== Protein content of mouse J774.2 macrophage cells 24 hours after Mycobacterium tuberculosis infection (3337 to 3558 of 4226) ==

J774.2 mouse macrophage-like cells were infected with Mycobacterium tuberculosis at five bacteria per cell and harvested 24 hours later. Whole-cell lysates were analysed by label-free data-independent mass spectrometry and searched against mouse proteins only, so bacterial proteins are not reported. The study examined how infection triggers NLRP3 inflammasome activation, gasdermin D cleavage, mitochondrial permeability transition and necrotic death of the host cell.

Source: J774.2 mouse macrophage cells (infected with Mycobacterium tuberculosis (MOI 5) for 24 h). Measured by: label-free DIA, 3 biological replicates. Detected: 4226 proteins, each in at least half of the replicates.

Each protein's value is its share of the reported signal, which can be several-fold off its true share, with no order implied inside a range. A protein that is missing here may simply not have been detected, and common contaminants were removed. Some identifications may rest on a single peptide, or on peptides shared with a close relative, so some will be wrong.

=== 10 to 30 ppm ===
symbol	name
Abcb1b	ATP-dependent translocase ABCB1
Abitram	Protein Abitram
Acot8	Acyl-coenzyme A thioesterase 8
Adi1	Acireductone dioxygenase
Agfg2	Arf-GAP domain and FG repeat-containing protein 2
Ahcyl2	Putative adenosylhomocysteinase 3
Ahsa2	Activator of 90 kDa heat shock protein ATPase homolog 2
Akap10	A-kinase anchor protein 10, mitochondrial
Apobec3	DNA dC->dU-editing enzyme APOBEC-3
Arfgap1	ADP-ribosylation factor GTPase-activating protein 1
Arfgef1	Brefeldin A-inhibited guanine nucleotide-exchange protein 1
Asb6	Ankyrin repeat and SOCS box protein 6
Atad2	ATPase family AAA domain-containing protein 2
Atg12	Ubiquitin-like protein ATG12
Atg2a	Autophagy-related protein 2 homolog A
Atxn2	Ataxin-2
Aurkb	Aurora kinase B
Baiap2	BAR/IMD domain-containing adapter protein 2
Bnip2/Atcay	BCL2/adenovirus E1B 19 kDa protein-interacting protein 2
Carnmt1	Carnosine N-methyltransferase
Cbll1	E3 ubiquitin-protein ligase Hakai
Ccnb1	G2/mitotic-specific cyclin-B1
Cdc16	Cell division cycle protein 16 homolog
Cggbp1	CGG triplet repeat-binding protein 1
Chaf1a	Chromatin assembly factor 1 subunit A
Chaf1b	Chromatin assembly factor 1 subunit B
Champ1	Chromosome alignment-maintaining phosphoprotein 1
Chmp6	Charged multivesicular body protein 6
Commd6	COMM domain-containing protein 6
Cox7c	Cytochrome c oxidase subunit 7C, mitochondrial
Cwc27	Spliceosome-associated protein CWC27 homolog
Dcp1a	mRNA-decapping enzyme 1A
Dcun1d5	DCN1-like protein 5
Ddrgk1	DDRGK domain-containing protein 1
Ddx10	Probable ATP-dependent RNA helicase DDX10
Dennd4c	DENN domain-containing protein 4C
Dis3l2	DIS3-like exonuclease 2
Dnajb12	DnaJ homolog subfamily B member 12
Dnajc5	DnaJ homolog subfamily C member 5
Dock1	Dedicator of cytokinesis protein 1
Dok1	Docking protein 1
Dok2	Docking protein 2
Dok3	Docking protein 3
Dusp12	Dual specificity protein phosphatase 12
Eepd1	Endonuclease/exonuclease/phosphatase family domain-containing protein 1
Endod1	Endonuclease domain-containing 1 protein
Eogt	EGF domain-specific O-linked N-acetylglucosamine transferase
Eps15	Epidermal growth factor receptor substrate 15
Erbin	Erbin
Ercc6l	DNA excision repair protein ERCC-6-like
Exoc2	Exocyst complex component 2
Eya3	Protein phosphatase EYA3
Faf1	FAS-associated factor 1
Fahd1	Oxaloacetate tautomerase FAHD1, mitochondrial
Fam76b	Protein FAM76B
Fem1b	Protein fem-1 homolog B
Fli1	Friend leukemia integration 1 transcription factor
Fmr1	Fragile X messenger ribonucleoprotein 1
Fnbp4	Formin-binding protein 4
Fosl2	Fos-related antigen 2
Gamt	Guanidinoacetate N-methyltransferase
Gfm2	Ribosome-releasing factor 2, mitochondrial
Gga3	ADP-ribosylation factor-binding protein GGA3
Gipc1	PDZ domain-containing protein GIPC1
Glmp	Glycosylated lysosomal membrane protein
Gopc	Golgi-associated PDZ and coiled-coil motif-containing protein
Gosr1	Golgi SNAP receptor complex member 1
Gpatch4	G patch domain-containing protein 4
Gripap1	GRIP1-associated protein 1
Gstk1	Glutathione S-transferase kappa 1
Hdac3	Histone deacetylase 3
Il1rn	Interleukin-1 receptor antagonist protein
Inf2	Inverted formin-2
IntS13	Integrator complex subunit 13
Ints5	Integrator complex subunit 5
Ireb2	Iron-responsive element-binding protein 2
Irf2bpl	Probable E3 ubiquitin-protein ligase IRF2BPL
Isoc2a	Isochorismatase domain-containing protein 2A
Itga6	Integrin alpha-6
Itgb5	Integrin beta-5
Jak1	Tyrosine-protein kinase JAK1
Jun	Transcription factor Jun
Junb	Transcription factor JunB
Kif15	Kinesin-like protein KIF15
Kif2c	Kinesin-like protein KIF2C
Krr1	KRR1 small subunit processome component homolog
Lair1	Leukocyte-associated immunoglobulin-like receptor 1
Lipe	Hormone-sensitive lipase
Llph	Protein LLP homolog
Lmf2	Lipase maturation factor 2
Lnpk	Endoplasmic reticulum junction formation protein lunapark
Man2a1	Alpha-mannosidase 2
Man2b2	Epididymis-specific alpha-mannosidase
Man2c1	Alpha-mannosidase 2C1
Manba	Beta-mannosidase
Map4k1	Mitogen-activated protein kinase kinase kinase kinase 1
Mbd2	Methyl-CpG-binding domain protein 2
Mcfd2	Multiple coagulation factor deficiency protein 2 homolog
Mef2c	Myocyte-specific enhancer factor 2C
Metrnl	Meteorin-like protein
Mink1	Misshapen-like kinase 1
Mocs3	Adenylyltransferase and sulfurtransferase MOCS3
Mphosph6	M-phase phosphoprotein 6
Mrpl33	Large ribosomal subunit protein bL33m
Mrpl58	Large ribosomal subunit protein mL62
Mrtfa	Myocardin-related transcription factor A
Mt1	Metallothionein-1
Mtfr1l	Mitochondrial fission regulator 1-like
Myd88	Myeloid differentiation primary response protein MyD88
Myo10	Unconventional myosin-X
Ndufa3	NADH dehydrogenase [ubiquinone] 1 alpha subcomplex subunit 3
Ndufv3	NADH dehydrogenase [ubiquinone] flavoprotein 3, mitochondrial
Nelfa	Negative elongation factor A
Nelfcd	Negative elongation factor D
Nfkbib	NF-kappa-B inhibitor beta
Nipbl	Nipped-B-like protein
Nipsnap2	Protein NipSnap homolog 2
Nisch	Nischarin
Nkrf	NF-kappa-B-repressing factor
Nlrp3	NACHT, LRR and PYD domains-containing protein 3
Nme3	Nucleoside diphosphate kinase 3
Nol10	Nucleolar protein 10
Nol7	U3 small nucleolar RNA-associated protein NOL7
Notch2	Neurogenic locus notch homolog protein 2
Nsd3	Histone-lysine N-methyltransferase NSD3
Nt5c3b	7-methylguanosine phosphate-specific 5'-nucleotidase
Nudt2	Bis(5'-nucleosyl)-tetraphosphatase [asymmetrical]
Nudt9	ADP-ribose pyrophosphatase, mitochondrial
Oasl1	2'-5'-oligoadenylate synthase-like protein 1
Ogfod3	2-oxoglutarate and iron-dependent oxygenase domain-containing protein 3
Os9	Protein OS-9
Osbpl2	Oxysterol-binding protein-related protein 2
Pam16	Mitochondrial import inner membrane translocase subunit TIM16
Parp3	Protein mono-ADP-ribosyltransferase PARP3
Paxbp1	PAX3- and PAX7-binding protein 1
Pbk	Lymphokine-activated killer T-cell-originated protein kinase
Pcid2	PCI domain-containing protein 2
Pelo	Protein pelota homolog
Pi4k2a	Phosphatidylinositol 4-kinase type 2-alpha
Pid1	PTB-containing, cubilin and LRP1-interacting protein
Pign	GPI ethanolamine phosphate transferase 1
Pik3c3	Phosphatidylinositol 3-kinase catalytic subunit type 3
Pik3r4	Phosphoinositide 3-kinase regulatory subunit 4
Pikfyve	1-phosphatidylinositol 3-phosphate 5-kinase
Pip4k2b	Phosphatidylinositol 5-phosphate 4-kinase type-2 beta
Plekho1	Pleckstrin homology domain-containing family O member 1
Polr1d	DNA-directed RNA polymerases I and III subunit RPAC2
Polr1e	DNA-directed RNA polymerase I subunit RPA49
Ppfia2	Liprin-alpha-2
Ppfibp1	Liprin-beta-1
Ppp1r10	Serine/threonine-protein phosphatase 1 regulatory subunit 10
Ppwd1	Peptidylprolyl isomerase domain and WD repeat-containing protein 1
Psme3ip1	PSME3-interacting protein
Pspc1	Paraspeckle component 1
Ptpre	Receptor-type tyrosine-protein phosphatase epsilon
Pus10	tRNA pseudouridine synthase Pus10
Q8C5K5	Uncharacterized protein CXorf38 homolog
Q8R3Y5	Uncharacterized protein C19orf47 homolog
Q922M7	Ashwin
Q9CWU4	UPF0690 protein C1orf52 homolog
Qrich1	Transcriptional regulator QRICH1
Qsox2	Sulfhydryl oxidase 2
Rab5b	Ras-related protein Rab-5B
Rabep1	Rab GTPase-binding effector protein 1
Rabgap1	Rab GTPase-activating protein 1
Rala	Ras-related protein Ral-A
Ranbp9	Ran-binding protein 9
Rasa4	Ras GTPase-activating protein 4
Rbbp5	Retinoblastoma-binding protein 5
Rbm10	RNA-binding protein 10
Rbm12	RNA-binding protein 12
Rbm19	Probable RNA-binding protein 19
Rbm5	RNA-binding protein 5
Rel	Proto-oncogene c-Rel
Rftn1	Raftlin
Rgs1	Regulator of G-protein signaling 1
Riox1	Ribosomal oxygenase 1
Romo1	Reactive oxygen species modulator 1
Rps6kb1	Ribosomal protein S6 kinase beta-1
Rsrc1	Serine/Arginine-related protein 53
Rybp	RING1 and YY1-binding protein
Samd9l	Sterile alpha motif domain-containing protein 9-like
Sap130	Histone deacetylase complex subunit SAP130
Sdad1	Protein SDA1 homolog
Sdhd	Succinate dehydrogenase [ubiquinone] cytochrome b small subunit, mitochondrial
Sel1l	Protein sel-1 homolog 1
Serhl	Serine hydrolase-like protein
Sipa1	Signal-induced proliferation-associated protein 1
Slc12a9	Solute carrier family 12 member 9
Slc23a2	Solute carrier family 23 member 2
Slc43a2	Large neutral amino acids transporter small subunit 4
Smarcb1	SWI/SNF-related matrix-associated actin-dependent regulator of chromatin subfamily B member 1
Srek1	Splicing regulatory glutamine/lysine-rich protein 1
Stx8	Syntaxin-8
Taco1	Translational activator of cytochrome c oxidase 1
Tank	TRAF family member-associated NF-kappa-B activator
Tars2	Threonine--tRNA ligase, mitochondrial
Tbl1xr1	F-box-like/WD repeat-containing protein TBL1XR1
Timm8b	Mitochondrial import inner membrane translocase subunit Tim8 B
Tmem115	Transmembrane protein 115
Toe1	Target of EGR1 protein 1
Tox3/Tox4	TOX high mobility group box family member 3
Tprkb	EKC/KEOPS complex subunit Tprkb
Trappc5	Trafficking protein particle complex subunit 5
Trim30a	Tripartite motif-containing protein 30A
Trmt10c	tRNA methyltransferase 10 homolog C
Ttc5	Tetratricopeptide repeat protein 5
Ttf2	Transcription termination factor 2
Tuba3a	Tubulin alpha-3 chain
Ube2j1	Ubiquitin-conjugating enzyme E2 J1
Ube4b	Ubiquitin conjugation factor E4 B
Ugdh	UDP-glucose 6-dehydrogenase
Uprt	Uracil phosphoribosyltransferase homolog
Uqcc1	Ubiquinol-cytochrome c reductase complex assembly factor 1
Usf2	Upstream stimulatory factor 2
Vps18	Vacuolar protein sorting-associated protein 18 homolog
Wdhd1	WD repeat and HMG-box DNA-binding protein 1
Wdr11	WD repeat-containing protein 11
Wdr45b	WD repeat domain phosphoinositide-interacting protein 3
Wdr48	WD repeat-containing protein 48
Ylpm1	YLP motif-containing protein 1
Znf326	DBIRD complex subunit ZNF326